FURIN, Trans Golgi network protease furin in Gallus gallus

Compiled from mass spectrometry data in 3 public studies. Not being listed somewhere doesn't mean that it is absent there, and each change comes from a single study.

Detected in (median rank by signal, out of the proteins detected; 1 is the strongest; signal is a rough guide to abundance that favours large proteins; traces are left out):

blood plasma; #420 of 660 (1 study)

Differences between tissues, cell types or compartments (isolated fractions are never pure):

migrasomes (collagen) vs cell body — Gallus gallus embryo cells — 1.6-fold higher (n=3)

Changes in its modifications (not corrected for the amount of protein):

S766+S768 phosphorylation (Q91000): diapause (cold storage at 16 °C for about a week) vs fresh — chicken embryos (blastoderm) — 2.4-fold higher (n=3)
S766+S768 phosphorylation (Q91000): 4 h incubation at 37.8 °C vs diapause — chicken embryos (blastoderm) — 3-fold lower (n=3)